== Chlorocebus sabaeus ADGRL2 (Adhesion G protein-coupled receptor L2) ==

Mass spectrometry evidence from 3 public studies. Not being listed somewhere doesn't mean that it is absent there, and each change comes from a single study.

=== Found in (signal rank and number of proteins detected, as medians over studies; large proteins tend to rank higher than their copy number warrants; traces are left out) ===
Vero E6 cells [#1700 of 4000 (1 study)]
Vero E6 cells (Chlorocebus sabaeus with Severe acute respiratory syndrome coronavirus 2) [#2300 of 4300 (2 studies, 2100 to 2500)]
COS-7 cells [#4200 of 7900 (1 study)]